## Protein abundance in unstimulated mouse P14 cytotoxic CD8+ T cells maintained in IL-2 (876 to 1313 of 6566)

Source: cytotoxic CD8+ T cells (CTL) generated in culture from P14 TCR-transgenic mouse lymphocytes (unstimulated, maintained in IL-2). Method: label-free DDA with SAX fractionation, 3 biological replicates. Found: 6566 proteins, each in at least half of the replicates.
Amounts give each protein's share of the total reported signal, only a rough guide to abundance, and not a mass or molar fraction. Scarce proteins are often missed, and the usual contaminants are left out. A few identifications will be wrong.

876. Ctps1 — 0.016%
877. Atp6v1a — 0.016%
878. Rab14 — 0.016%
879. Arhgef2 — 0.016%
880. Nsf — 0.016%
881. Usp14 — 0.016%
882. Rpl38 — 0.016%
883. Dek — 0.016%
884. Yars1 — 0.016%
885. Nbeal2 — 0.016%
886. Dnajc7 — 0.016%
887. Psmd8 — 0.016%
888. Psmb7 — 0.016%
889. Ahsa1 — 0.016%
890. Pdcd6 — 0.016%
891. Rab2a — 0.016%
892. Acap1 — 0.016%
893. Nup155 — 0.016%
894. Rab8a — 0.016%
895. Snrpa — 0.016%
896. Cnot1 — 0.016%
897. Cdv3 — 0.016%
898. Cycs — 0.016%
899. Nup153 — 0.016%
900. Dnajb11 — 0.016%
901. Nxf1 — 0.016%
902. Xrn2 — 0.015%
903. Dnm1l — 0.015%
904. Abracl — 0.015%
905. Ddx42 — 0.015%
906. Hspe1 — 0.015%
907. Sri — 0.015%
908. Mogs — 0.015%
909. Dync1li1 — 0.015%
910. Eif5 — 0.015%
911. Bax — 0.015%
912. Api5 — 0.015%
913. Tor1aip1 — 0.015%
914. Erp44 — 0.015%
915. Usp7 — 0.015%
916. Ndufa10 — 0.015%
917. Hectd1 — 0.015%
918. Gtpbp1 — 0.015%
919. Hnrnpul1 — 0.015%
920. Pxk — 0.015%
921. Lcp2 — 0.015%
922. Celf2 — 0.015%
923. Psme3 — 0.015%
924. Wars1 — 0.015%
925. Psmd5 — 0.015%
926. Manf — 0.015%
927. Cyb5b — 0.015%
928. Cpsf2 — 0.015%
929. Rpl36 — 0.015%
930. Por — 0.015%
931. Pes1 — 0.015%
932. Rtn3 — 0.015%
933. Hnrnpll — 0.015%
934. Rpa2 — 0.015%
935. Gfpt1 — 0.015%
936. Lrrc47 — 0.015%
937. Txndc5 — 0.015%
938. Ncbp1 — 0.015%
939. Sart1 — 0.014%
940. Kif15 — 0.014%
941. Asns — 0.014%
942. Heatr1 — 0.014%
943. Bin2 — 0.014%
944. Pstpip1 — 0.014%
945. Csnk2a1 — 0.014%
946. Cd3g — 0.014%
947. Psmb6 — 0.014%
948. Timm8a1 — 0.014%
949. Uchl5 — 0.014%
950. Sar1a — 0.014%
951. Huwe1 — 0.014%
952. Ipo7 — 0.014%
953. Nt5c — 0.014%
954. Dnajc9 — 0.014%
955. Ptpn1 — 0.014%
956. Acsl5 — 0.014%
957. Cat — 0.014%
958. Rbpj — 0.014%
959. Sucla2 — 0.014%
960. Sec22b — 0.014%
961. Mvp — 0.014%
962. Cpsf6 — 0.014%
963. Mri1 — 0.014%
964. Son — 0.014%
965. Nckap1l — 0.014%
966. Eloc — 0.014%
967. Il16 — 0.014%
968. Pkn1 — 0.014%
969. Eif2a — 0.014%
970. Psmd7 — 0.014%
971. Sdhb — 0.014%
972. Rdx — 0.014%
973. Prmt5 — 0.014%
974. Ptpa — 0.014%
975. Ly6e — 0.014%
976. Ak2 — 0.014%
977. Atp6v1b2 — 0.014%
978. Gtf2f2 — 0.014%
979. Ola1 — 0.014%
980. Dis3 — 0.014%
981. Ncapg — 0.014%
982. Stat5b — 0.014%
983. Itgb1 — 0.014%
984. Itpa — 0.014%
985. Rab27a — 0.014%
986. Farsa — 0.014%
987. Pdhb — 0.014%
988. Grhpr — 0.014%
989. Actl6a — 0.014%
990. Ubtf — 0.014%
991. Nudt5 — 0.014%
992. Gnai3 — 0.014%
993. S100a6 — 0.014%
994. Tomm40 — 0.014%
995. Apex1 — 0.013%
996. Srp54 — 0.013%
997. Ide — 0.013%
998. Coro1b — 0.013%
999. Hmox2 — 0.013%
1000. Cdk6 — 0.013%
1001. Dnpep — 0.013%
1002. Ube2c — 0.013%
1003. Aifm1 — 0.013%
1004. Pdcd5 — 0.013%
1005. Smu1 — 0.013%
1006. Mbnl1 — 0.013%
1007. Plin3 — 0.013%
1008. Capns1 — 0.013%
1009. Gm2a — 0.013%
1010. Rrp12 — 0.013%
1011. Il2ra — 0.013%
1012. Rbm25 — 0.013%
1013. Dnajc2 — 0.013%
1014. Stxbp2 — 0.013%
1015. Syne3 — 0.013%
1016. Msh6 — 0.013%
1017. Metap2 — 0.013%
1018. Nat10 — 0.013%
1019. Atp5pf — 0.013%
1020. Eif4g2 — 0.013%
1021. Ubr4 — 0.013%
1022. Dazap1 — 0.013%
1023. Sec24c — 0.013%
1024. Pitrm1 — 0.013%
1025. Naa50 — 0.013%
1026. Dcps — 0.013%
1027. Arhgap1 — 0.013%
1028. Psmd12 — 0.013%
1029. Ncaph — 0.013%
1030. Cit — 0.013%
1031. Nup205 — 0.013%
1032. Srprb — 0.013%
1033. Hadh — 0.013%
1034. Spag1 — 0.013%
1035. Sumo2 — 0.013%
1036. Psmd14 — 0.013%
1037. Psmb10 — 0.013%
1038. Rab5c — 0.013%
1039. Nup133 — 0.013%
1040. Pyhin1/Ifi214 — 0.013%
1041. Bop1 — 0.013%
1042. Poldip3 — 0.013%
1043. Slc16a3 — 0.013%
1044. Glg1 — 0.013%
1045. Cnbp — 0.013%
1046. Atp5mg — 0.013%
1047. Nifk — 0.013%
1048. Tax1bp1 — 0.013%
1049. Arf5 — 0.013%
1050. Arhgef6 — 0.013%
1051. Prkar1a — 0.013%
1052. Tomm34 — 0.013%
1053. Gtpbp4 — 0.013%
1054. Abcf2 — 0.013%
1055. Rbm8a — 0.012%
1056. Pnn — 0.012%
1057. Xpnpep1 — 0.012%
1058. Agfg1 — 0.012%
1059. Zc3hav1 — 0.012%
1060. Atp5mf — 0.012%
1061. Lyar — 0.012%
1062. Ankfy1 — 0.012%
1063. Vps4b — 0.012%
1064. Uba6 — 0.012%
1065. Cdk12 — 0.012%
1066. Ftsj3 — 0.012%
1067. Apeh — 0.012%
1068. Map4 — 0.012%
1069. Napa — 0.012%
1070. Prpf6 — 0.012%
1071. Srsf5 — 0.012%
1072. Cbx5 — 0.012%
1073. Nmt1 — 0.012%
1074. Tbl1xr1 — 0.012%
1075. Msh2 — 0.012%
1076. Srsf10 — 0.012%
1077. Polr2b — 0.012%
1078. Lmna — 0.012%
1079. Pdap1 — 0.012%
1080. Myo1f — 0.012%
1081. Fip1l1 — 0.012%
1082. Calu — 0.012%
1083. Dlat — 0.012%
1084. Prpf4 — 0.012%
1085. Bdh1 — 0.012%
1086. Oxct1 — 0.012%
1087. Cdc5l — 0.012%
1088. Bag6 — 0.012%
1089. Uqcrfs1 — 0.012%
1090. Coro2a — 0.012%
1091. Pym1 — 0.012%
1092. Qdpr — 0.012%
1093. Tmod3 — 0.012%
1094. Basp1 — 0.012%
1095. Atp5pb — 0.012%
1096. Pbdc1 — 0.012%
1097. Supt6h — 0.012%
1098. Stk24 — 0.012%
1099. Impa2 — 0.012%
1100. Utp15 — 0.012%
1101. Idh3g — 0.012%
1102. Hsd17b12 — 0.012%
1103. Sympk — 0.012%
1104. Bclaf1 — 0.011%
1105. Ikzf1 — 0.011%
1106. Csrp1 — 0.011%
1107. Lsm8 — 0.011%
1108. Lpxn — 0.011%
1109. Unc13d — 0.011%
1110. Stoml2 — 0.011%
1111. Srpra — 0.011%
1112. Dnajc3 — 0.011%
1113. Ccar2 — 0.011%
1114. Hsd17b4 — 0.011%
1115. Runx3 — 0.011%
1116. Ripk3 — 0.011%
1117. Parp9 — 0.011%
1118. Pycard — 0.011%
1119. Nudt21 — 0.011%
1120. Ppp1cb — 0.011%
1121. Ddx27 — 0.011%
1122. Gls — 0.011%
1123. Smarca4 — 0.011%
1124. Pin1 — 0.011%
1125. Usp9x — 0.011%
1126. Sp100 — 0.011%
1127. Impa1 — 0.011%
1128. Crot — 0.011%
1129. Il4r — 0.011%
1130. Pfdn2 — 0.011%
1131. Fli1 — 0.011%
1132. Cyb5a — 0.011%
1133. Emb — 0.011%
1134. Eif1a — 0.011%
1135. Gng2 — 0.011%
1136. Gzmc — 0.011%
1137. Rpl37a — 0.011%
1138. Pdcl3 — 0.011%
1139. Gtf2f1 — 0.011%
1140. Rab5a — 0.011%
1141. Trip12 — 0.011%
1142. Atp1b3 — 0.011%
1143. Wdr3 — 0.011%
1144. Arrb2 — 0.011%
1145. Stk10 — 0.011%
1146. Scly — 0.011%
1147. Ppm1g — 0.011%
1148. Ilf3 — 0.011%
1149. Ube2v1 — 0.011%
1150. Vwa5a — 0.011%
1151. Rae1 — 0.011%
1152. Ppp1r8 — 0.011%
1153. Pum3 — 0.011%
1154. Mical1 — 0.011%
1155. Casp1 — 0.011%
1156. Arl8b — 0.011%
1157. Thumpd1 — 0.011%
1158. Stk26 — 0.01%
1159. Plcg1 — 0.01%
1160. B4galnt1 — 0.01%
1161. Myg1 — 0.01%
1162. Wdr75 — 0.01%
1163. Drg1 — 0.01%
1164. Sting1 — 0.01%
1165. Snx3 — 0.01%
1166. Slc7a5 — 0.01%
1167. Txlna — 0.01%
1168. Pold1 — 0.01%
1169. Clic4 — 0.01%
1170. Snw1 — 0.01%
1171. Usp4 — 0.01%
1172. Afg3l2 — 0.01%
1173. Yme1l1 — 0.01%
1174. Nrdc — 0.01%
1175. Cd3e — 0.01%
1176. Nmi — 0.01%
1177. Cars1 — 0.01%
1178. Hba — 0.01%
1179. Ppp2r1b — 0.01%
1180. Slk — 0.01%
1181. Ap1g1 — 0.01%
1182. Sec13 — 0.01%
1183. Zyx — 0.01%
1184. Dock11 — 0.01%
1185. Slc2a3 — 0.01%
1186. Cox6a1 — 0.01%
1187. Nomo1 — 0.01%
1188. Fyb1 — 0.01%
1189. Pabpc4 — 0.01%
1190. Tbca — 0.01%
1191. Metap1 — 0.01%
1192. Psip1 — 0.01%
1193. Prpf3 — 0.0099%
1194. Picalm — 0.0099%
1195. Rnpep — 0.0099%
1196. Nploc4 — 0.0099%
1197. Nub1 — 0.0099%
1198. Cbx1 — 0.0099%
1199. Atp2a3 — 0.0099%
1200. Cops3 — 0.0099%
1201. Acads — 0.0098%
1202. Fkbp8 — 0.0098%
1203. Gmppb — 0.0098%
1204. Ctsz — 0.0098%
1205. Arl6ip1 — 0.0098%
1206. Pabpn1 — 0.0097%
1207. Brix1 — 0.0097%
1208. Nup214 — 0.0097%
1209. Spcs3 — 0.0097%
1210. Lss — 0.0097%
1211. Akr1a1 — 0.0097%
1212. Ada — 0.0097%
1213. Usp15 — 0.0097%
1214. Aip — 0.0097%
1215. Erp29 — 0.0096%
1216. Prex1 — 0.0096%
1217. Pgrmc2 — 0.0096%
1218. S100a13 — 0.0096%
1219. Lamtor1 — 0.0096%
1220. Inpp4b — 0.0096%
1221. Wasf2 — 0.0096%
1222. Pold2 — 0.0096%
1223. Atl3 — 0.0096%
1224. Pik3cd — 0.0096%
1225. Pspc1 — 0.0096%
1226. Isyna1 — 0.0095%
1227. Crybg1 — 0.0095%
1228. Parp14 — 0.0095%
1229. Prpf31 — 0.0095%
1230. Pds5b — 0.0095%
1231. Zc3h11a — 0.0095%
1232. Ewsr1 — 0.0095%
1233. Sdcbp — 0.0094%
1234. Cab39 — 0.0094%
1235. Ppat — 0.0094%
1236. Cox5b — 0.0094%
1237. Rpf2 — 0.0094%
1238. Tpd52l2 — 0.0094%
1239. Gltp — 0.0094%
1240. Kif11 — 0.0094%
1241. Glod4 — 0.0094%
1242. Trpv2 — 0.0094%
1243. Pycr2 — 0.0093%
1244. Ppp1r12a — 0.0093%
1245. Letm1 — 0.0093%
1246. Crlf3 — 0.0093%
1247. Map1s — 0.0093%
1248. Utp4 — 0.0093%
1249. Pfdn1 — 0.0093%
1250. Csnk2b — 0.0093%
1251. Vps25 — 0.0093%
1252. Utp18 — 0.0092%
1253. Psmb9 — 0.0092%
1254. Wdr36 — 0.0092%
1255. Blvra — 0.0092%
1256. U2surp — 0.0092%
1257. Atad3a — 0.0092%
1258. Srpk1 — 0.0092%
1259. Sqstm1 — 0.0092%
1260. Cluh — 0.0092%
1261. Eif4e — 0.0091%
1262. Uchl3/Uchl4 — 0.0091%
1263. Cherp — 0.0091%
1264. Rab10 — 0.0091%
1265. Myo18a — 0.0091%
1266. Man2b1 — 0.0091%
1267. Rab1a — 0.0091%
1268. Kpna6 — 0.0091%
1269. Rpl35a — 0.0091%
1270. Ago2 — 0.0091%
1271. Lsm12 — 0.0091%
1272. Ripk1 — 0.0091%
1273. Wdr12 — 0.0091%
1274. Ube2k — 0.0091%
1275. Rif1 — 0.0091%
1276. Lag3 — 0.0091%
1277. Edf1 — 0.009%
1278. Atp2b1 — 0.009%
1279. Esyt2 — 0.009%
1280. Fam98b — 0.009%
1281. Man2a1 — 0.009%
1282. Tial1 — 0.009%
1283. Nhp2 — 0.009%
1284. Suclg2 — 0.009%
1285. Mcmbp — 0.009%
1286. Idh3b — 0.009%
1287. Copz1 — 0.0089%
1288. Dnttip2 — 0.0089%
1289. Rrp1b — 0.0089%
1290. Ckb — 0.0089%
1291. Gmfb — 0.0089%
1292. Sart3 — 0.0089%
1293. Stk39 — 0.0089%
1294. Def6 — 0.0089%
1295. Vbp1 — 0.0088%
1296. Mat2b — 0.0088%
1297. Ndrg1 — 0.0088%
1298. Elac2 — 0.0088%
1299. Rsu1 — 0.0088%
1300. Prpf40a — 0.0088%
1301. Fkbp2 — 0.0088%
1302. Nvl — 0.0088%
1303. Sumo1 — 0.0088%
1304. Ptk2b — 0.0088%
1305. Utp20 — 0.0088%
1306. Dok2 — 0.0088%
1307. Gsto1 — 0.0088%
1308. Get3 — 0.0088%
1309. Lypla2 — 0.0087%
1310. Cpne3 — 0.0087%
1311. Ubr5 — 0.0087%
1312. Dnajc13 — 0.0087%
1313. Tra2a — 0.0087%